**R09H10.3, Probable 5-hydroxyisourate hydrolase R09H10.3 in Caenorhabditis elegans**

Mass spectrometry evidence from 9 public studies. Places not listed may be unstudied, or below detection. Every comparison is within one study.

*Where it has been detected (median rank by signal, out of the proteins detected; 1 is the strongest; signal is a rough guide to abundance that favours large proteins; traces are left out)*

- whole body — no. 1500 of 4900 (2 studies, 1300 to 1700)
- whole organism — no. 1500 of 3500 (3 studies, 1300 to 2200)
- young adult — no. 2600 of 4900 (1 study)
- dauer larva — no. 2100 of 3100 (1 study)
- whole animal — no. 3300 of 6000 (1 study)

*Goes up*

- whole adult Caenorhabditis elegans worms fed E. coli HT115 | tif-1A RNAi vs control RNAi at adult day 12 | 1.6x (n=5)

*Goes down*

- whole day 5 adult Caenorhabditis elegans worms | rpn-6 RNAi vs empty vector RNAi | quantified only in Vector RNAi (n=3)

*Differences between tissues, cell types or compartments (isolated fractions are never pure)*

- Caenorhabditis elegans | gonad vs intestine | quantified only in intestine (n=3)